Title: Ccdc88b – Coiled-coil domain-containing protein 88B in Mus musculus

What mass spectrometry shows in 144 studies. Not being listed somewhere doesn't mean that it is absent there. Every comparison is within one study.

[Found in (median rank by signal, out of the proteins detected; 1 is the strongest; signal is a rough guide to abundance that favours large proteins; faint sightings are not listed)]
activated CD4+ T cells; rank 150 of 4600 (2 studies, 140 to 160)
induced regulatory T cells; rank 170 of 3800 (1 study)
lung neutrophils; rank 360 of 4000 (2 studies, 280 to 450)
synovial fluid cells; rank 320 of 3100 (1 study)
bone marrow neutrophils; rank 460 of 4000 (3 studies, 300 to 650)
MutuDC cells; rank 610 of 6400 (1 study)
blood basophils; rank 510 of 3700 (1 study)
blood myeloid cells; rank 700 of 6000 (1 study)
cytotoxic T cells; rank 730 of 6600 (5 studies, 720 to 780)
naive CD4+ T cells; rank 550 of 3500 (4 studies, 180 to 1600)
Th2 cells; rank 970 of 7200 (2 studies, 860 to 1100)
AML cells; rank 880 of 5600 (1 study)
lymph node T cells; rank 1100 of 7000 (1 study)
mast cells; rank 1200 of 6600 (1 study)
femur; rank 1200 of 6200 (1 study)
dorsal root ganglion macrophages; rank 720 of 1900 (1 study)
Ba/F3 cells; rank 1200 of 4900 (3 studies, 1000 to 1900)
pelvis; rank 1400 of 6100 (1 study)
activated splenocytes; rank 1300 of 5000 (1 study)
T cells; rank 1400 of 6100 (3 studies, 830 to 1700)
peritoneal mast cells; rank 1200 of 4700 (1 study)
natural killer cells; rank 1200 of 4600 (2 studies, 1100 to 1400)
late 1-cell embryo; rank 1300 of 5200 (2 studies, 660 to 2000)
blood progenitor cells; rank 1700 of 8300 (1 study)
forearm bone; rank 1500 of 6400 (1 study)
naive CD8+ T cells; rank 1300 of 4700 (2 studies, 1100 to 1500)
CD4+ T cells; rank 1600 of 6600 (8 studies, middle half 1100 to 1800)
alveolar macrophages; rank 1300 of 4000 (1 study)
thoracic aorta; rank 1900 of 7900 (1 study)
CD8+ T cells; rank 1700 of 6500 (14 studies, middle half 1200 to 1900)
γδT17 cells; rank 1700 of 6100 (1 study)
Th17 cells; rank 1500 of 4600 (2 studies, 820 to 2200)
spleen T cells; rank 1300 of 3300 (1 study)
immortalized macrophages; rank 1300 of 3400 (2 studies, 1200 to 1500)
spinal cord macrophages; rank 2100 of 8400 (1 study)
Hoxb8-derived neutrophils; rank 1400 of 3900 (1 study)
IMG microglial cells; rank 2100 of 7700 (2 studies, 700 to 3400)
bone marrow monocytes; rank 1600 of 4100 (1 study)
preosteoclasts; rank 1900 of 5600 (1 study)
BMA3.1A7 cells; rank 1900 of 5500 (1 study)
kidney abscess (Mus musculus with Staphylococcus aureus); rank 1200 of 2100 (1 study)
bone marrow-derived macrophages; rank 2100 of 6200 (8 studies, middle half 1600 to 2500)
calvaria; rank 1800 of 4600 (1 study)
late 2-cell embryo; rank 2000 of 5200 (2 studies, 580 to 3400)
leukemia stem cells; rank 2100 of 6100 (2 studies, 1600 to 2600)
RAW264.7 cells; rank 2000 of 5300 (3 studies, 1700 to 2700)
cecal submucosal edema; rank 1300 of 2100 (1 study)
fetal liver HSPCs; rank 1800 of 3800 (1 study)
T-cell blasts; rank 1900 of 4100 (1 study)
immortalized bone marrow-derived macrophages; rank 2000 of 4400 (5 studies, 990 to 2400)
hematopoietic progenitor cells; rank 2500 of 6600 (1 study)
lineage-negative bone marrow cells; rank 2000 of 4000 (1 study)
colon; rank 2700 of 7500 (1 study)
bone marrow-derived dendritic cells; rank 1700 of 2900 (2 studies, 1700 to 1800)
spleen; rank 2600 of 6600 (9 studies, middle half 2300 to 4200)
bone marrow-derived dendritic cells (Mus musculus with Murine coronavirus); rank 1600 of 2600 (1 study)
Hoxb8-derived macrophages; rank 2300 of 5100 (2 studies, 2300 to 2400)
BV-2 cells; rank 3000 of 7100 (2 studies, 2900 to 3100)
bone marrow inflammatory monocytes; rank 3000 of 6700 (1 study)
thymus; rank 3300 of 7800 (3 studies, 1200 to 3500)
bone marrow; rank 3000 of 6200 (3 studies, 1300 to 3200)
peritoneal macrophages; rank 3100 of 6800 (1 study)
cultured microglia; rank 3200 of 7000 (1 study)
cortical GFP-negative cells; rank 2200 of 3200 (1 study)
liver-recruited macrophages; rank 2700 of 4600 (1 study)
splenic red pulp macrophages; rank 3200 of 6400 (1 study)
microglia; rank 3300 of 6300 (7 studies, 2500 to 4400)
J774A.1 cells; rank 3400 of 5900 (1 study)
peritoneal exudate cells; rank 3100 of 4700 (1 study)
epididymal white adipose tissue; rank 3000 of 4400 (1 study)
Hoxb8 progenitor cells; rank 3100 of 4800 (1 study)
activated B cells; rank 4400 of 7800 (2 studies, 3900 to 4900)
heart; rank 3800 of 5700 (2 studies, 3400 to 4200)
round spermatids; rank 4000 of 6100 (2 studies, 3300 to 4700)
B cells; rank 4400 of 7000 (2 studies, 4100 to 4800)
retina; rank 4600 of 7300 (1 study)
liver; rank 4900 of 8200 (2 studies, 4800 to 5100)

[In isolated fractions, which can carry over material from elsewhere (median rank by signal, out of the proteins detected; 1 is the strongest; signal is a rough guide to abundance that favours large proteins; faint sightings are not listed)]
RAW264.7 cells, phagosomes; rank 360 of 2800 (1 study)
bone marrow-derived dendritic cells, phagosomes; rank 380 of 2300 (1 study)
bone marrow neutrophils, neutrophil extracellular traps; rank 750 of 4600 (1 study)
bone marrow neutrophils, neutrophil extracellular traps (Mus musculus with SFTS virus); rank 1100 of 4200 (1 study)
bone marrow, cytoplasm; rank 1500 of 7300 (1 study)

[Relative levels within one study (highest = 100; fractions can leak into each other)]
thymus 100, spleen 36, lung 18
late 1-cell embryo 100, MII oocytes 77, morula 63, 8-cell embryo 42, down to 4-cell embryo 24
BV-2 cells 100, cultured microglia 80, microglia 31

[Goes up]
TLR9 ligand added vs none, in wild-type B cells stimulated with anti-IgM and anti-CD40, in splenic CD23+ B cells from mice, purified and stimulated in vitro: 1.3-fold (n=4)
day 4 neutrophils vs day 0 progenitors, control cells, in neutrophils differentiated from mouse Hoxb8 cells for 4 days vs mouse Hoxb8 cell-derived progenitors, before differentiation: 4.1-fold (n=3)
CCl4 vs olive oil control, in liver of male C57BL/6 mice: 1.8-fold (n=3)
high-fat diet vs normal chow diet, in liver of mice: 1.5-fold (n=8)
imiquimod with vehicle gel vs vehicle gel only, in back skin of adult mice: 2.1-fold (n=6)
zygotene vs leptotene spermatocytes, in sorted male germ cells from mouse testis: 2.4-fold (n=3)
4 weeks vs 1 week of age, in spleen of C57BL/6J mice: 2.2-fold (n=10)

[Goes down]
Compound 27 Elovl1 inhibitor (7 days) vs vehicle, in membrane fraction of bone marrow cells from INR leukemic mice co-cultured with bone marrow endothelial cells: 1.7-fold (n=3)
CD3/CD28 activation for 24 h vs non-stimulated, empty vector, in primary CD4+ T cells from mice transduced with an empty vector: 1.5-fold (n=4)
DSS colitis day 80 vs healthy, in decellularized extracellular matrix of colon from mice: 2.6-fold (n=5)
late 2-cell embryo vs late 1-cell embryo, in mouse oocytes and preimplantation embryos: 2.4-fold (n=3)
NPLC0393 vs no NPLC0393, both with CCl4, in liver of male C57BL/6 mice: 1.4-fold (n=3)
450 mOsm/l medium vs 350 mOsm/l control, both at 37 °C, in quiescent primary lung fibroblasts from mice, grown to confluence in culture: 1.6-fold (n=2)
32 °C vs 37 °C, both in 350 mOsm/l medium, in quiescent primary lung fibroblasts from mice, grown to confluence in culture: 2.3-fold (n=2)
24 h activation with anti-CD3/CD28 vs resting, young mice, in naive CD4+ T cells purified from spleens of mice: 1.8-fold (n=3)
cligosiban vs vehicle gel, both with imiquimod, in back skin of adult mice: 1.6-fold (n=6)
anti-IL-17RA antibody vs vehicle gel, both with imiquimod, in back skin of adult mice: 1.6-fold (n=6)
early diplotene vs late pachytene spermatocytes, in sorted male germ cells from mouse testis: 1.5-fold (n=3)

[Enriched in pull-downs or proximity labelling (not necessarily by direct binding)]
BIN1 isoform 1-TurboID vs cytosolic TurboID proximity labeling, in streptavidin pull-downs of TurboID-biotinylated proteins from mouse N2a neuroblastoma cells stably expressing TurboID, labelled with 50 µM biotin for 30 min: 2.8-fold (n=3)
SSBP1 antibody vs PABPC1 antibody, in antibody-guided proximity-labeling pull-downs from mouse RAW264.7 macrophage cells: 2.6-fold (n=3)

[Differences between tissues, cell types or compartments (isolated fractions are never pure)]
sorted mast cells vs total peritoneal exudate cells, in Mus musculus: 1.9-fold higher (n=6)
pDC vs cDC1, in Mus musculus: 2.1-fold lower (n=4)
thymus vs spleen, in Mus musculus: 2.1-fold higher (n=3)

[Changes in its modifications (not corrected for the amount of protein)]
S1350 phosphorylation (Q4QRL3): EPO vs untreated, wild-type JAK2, in mouse Ba/F3 pro-B cells expressing JAK2: 2.1-fold lower (n=4)
S1350 phosphorylation (Q4QRL3): Ybx1 shRNA knockdown vs non-targeting shRNA, in mouse Ba/F3 pro-B cells expressing JAK2 V617F: 1.7-fold higher (n=4)
S1353 phosphorylation (Q4QRL3): EPO vs untreated, wild-type JAK2, in mouse Ba/F3 pro-B cells expressing JAK2: 2.1-fold lower (n=4)
S1353 phosphorylation (Q4QRL3): Ybx1 shRNA knockdown vs non-targeting shRNA, in mouse Ba/F3 pro-B cells expressing JAK2 V617F: 2.4-fold higher (n=4)
S1375 phosphorylation (Q4QRL3): EPO vs untreated, wild-type JAK2, in mouse Ba/F3 pro-B cells expressing JAK2: 1.7-fold lower (n=4)
S1375 phosphorylation (Q4QRL3): ruxolitinib and EPO vs EPO alone, wild-type JAK2, in mouse Ba/F3 pro-B cells expressing JAK2: 1.9-fold higher (n=4)
S1384 phosphorylation (Q4QRL3): Ybx1 shRNA knockdown vs non-targeting shRNA, in mouse Ba/F3 pro-B cells expressing JAK2 V617F: 1.5-fold higher (n=4)
S1413 phosphorylation (Q4QRL3): quizartinib (24 h) vs untreated, in mouse Ba/F3 cells expressing FLT3-ITD with the insertion in the juxtamembrane domain: 1.7-fold higher (n=4)
S441 phosphorylation (Q4QRL3): JAK2 V617F vs wild-type JAK2, both untreated, in mouse Ba/F3 pro-B cells expressing JAK2: 1.9-fold higher (n=4)
S446 phosphorylation (Q4QRL3): JAK2 V617F vs wild-type JAK2, both untreated, in mouse Ba/F3 pro-B cells expressing JAK2: 1.6-fold higher (n=4)
S656 phosphorylation (Q4QRL3): JAK2 V617F vs wild-type JAK2, both untreated, in mouse Ba/F3 pro-B cells expressing JAK2: 3.5-fold lower (n=4)
S656 phosphorylation (Q4QRL3): EPO vs untreated, wild-type JAK2, in mouse Ba/F3 pro-B cells expressing JAK2: 2.3-fold lower (n=4)